**Homo sapiens Bcl-2/adenovirus E1B 19 kDa-interacting protein 2-like protein (BNIPL) [Q7Z465]**

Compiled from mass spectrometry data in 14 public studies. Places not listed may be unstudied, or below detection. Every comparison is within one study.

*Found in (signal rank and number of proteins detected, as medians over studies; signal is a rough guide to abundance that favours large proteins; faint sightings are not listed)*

- organotypic epidermis | no. 1700 of 6700 (1 study)
- stratum corneum | no. 1600 of 3500 (1 study)
- esophageal epithelium | no. 1500 of 2500 (1 study)
- skin | no. 2000 of 4400 (2 studies, 1200 to 2800)
- esophagus | no. 2900 of 6000 (1 study)
- skin organoid epidermis | no. 3200 of 7100 (1 study)
- head and neck squamous cell carcinoma tumor | no. 4000 of 9200 (1 study)
- T47D cells | no. 3300 of 5900 (1 study)

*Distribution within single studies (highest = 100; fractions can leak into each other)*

- T47D cells 100, MDA-MB-157 cells 18, HCC1419 cells 13, MCF7 cells 12, down to CAL-51 cells 8

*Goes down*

- human induced pluripotent stem cells 201B7 vs human dermal fibroblasts HDF1388 in culture | iPSC 201B7 vs parental dermal fibroblasts | quantified only in Fibroblasts (n=3)
- human iPSC-derived cardiomyocytes | day 60 vs day 5 of maturation, cTnC D65A mutant | 5.6x (n=3)
- early-stage non-small cell lung cancer tumours | large cell neuroendocrine carcinoma vs adenocarcinoma | 1.9x (n=10)

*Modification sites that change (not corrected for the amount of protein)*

- S88 phosphorylation (Q7Z465): human MCF7 breast cancer cells | tamoxifen-resistant (TAMR) vs parental, both serum-starved and unstimulated | 7.4x lower (n=3)